## 2-Benzothiazolinone

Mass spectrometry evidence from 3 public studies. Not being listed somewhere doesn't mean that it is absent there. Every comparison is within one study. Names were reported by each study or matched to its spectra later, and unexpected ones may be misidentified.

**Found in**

  mother bulb (Corydalis yanhusuo); 1 study
  fruit (Eriobotrya japonica); 1 study
  fruit (Prunus armeniaca); 1 study

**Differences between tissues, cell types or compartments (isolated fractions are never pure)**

  son bulb vs mother bulb, expansion period, in Corydalis yanhusuo: 1.9x higher (n=3)